Polar metabolites in raw softneck garlic cloves (Allium sativum)

Softneck garlic bulbs from grocery stores were peeled, chopped, freeze-dried and powdered. Water-soluble metabolites were analysed by reversed-phase LC-MS in positive ion mode. Garlic stores sulfur as cysteine derivatives and gamma-glutamyl peptides, which are the precursors of its pungent compounds.

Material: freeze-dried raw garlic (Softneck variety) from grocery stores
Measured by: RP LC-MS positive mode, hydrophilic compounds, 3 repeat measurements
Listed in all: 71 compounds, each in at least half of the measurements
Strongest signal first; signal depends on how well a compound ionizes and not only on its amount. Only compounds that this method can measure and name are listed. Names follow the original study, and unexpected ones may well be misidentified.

Arginine; gamma-Glutamylphenylalanine; Glutamine; Proline; Choline; Glycerophosphocholine; Trigonelline; Lysine; Phosphocholine; Phenylalanine; Asparagine; Valine; Alanine; Isoleucine; Leucine; Aspartic acid; Tryptophan; S-Methylcysteine sulfoxide; Serine; N-Monomethylarginine; Tyrosine; S-Allylcysteine; Threonine; Methionine; gamma-Glutamylmethionine; Citrulline; Deoxycarnitine; gamma-Glutamylisoleucine (tentative); gamma-Glutamylvaline; Nicotianamine.
N6,N6,N6-Trimethyllysine; Phosphate; Adenosine; Ornithine; N,N,N-Trimethyl-alanylproline betaine; gamma-Glutamylleucine; S-Methylcysteine; 3-S-Cysteinyl-2-methylpropanoic acid (tentative); 1-Methyladenine; gamma-Glutamylcysteine; Glucosaminic acid; Oxindolylalanine; 4-Guanidinobutanoic acid; N6-Methyllysine; Hydroxyproline; Thiamine; Methionine sulfoxide; Carboxyethyl-GABA; Hercynine (tentative); Nicotinamide riboside; Ergothioneine; beta-Guanidinopropionic acid; gamma-Glutamylhistidine; gamma-Glutamylalanine; N,N-Dimethylalanine; 2-Aminoheptanoic acid; 5'-Methylthioadenosine; Spermidine; Agmatine; Pyridoxal.
Imidazoleacetic acid; Kynurenine; Glutamic acid gamma-methyl ester; Nicotinamide; Methionine sulfone; N-Acetylarginine; 5-Methylthioribose; Glycerophosphoserine (tentative); Cytosine; Spermine; 2'-Deoxyadenosine.

Arginine, a major nitrogen store in garlic cloves, gives the strongest signal. Gamma-glutamyl dipeptides, led by gamma-glutamylphenylalanine, are prominent, alongside the sulfur compounds S-allylcysteine, S-methylcysteine and S-methylcysteine sulfoxide. Allicin and related volatiles form only after tissue damage and are not expected in a polar screen like this.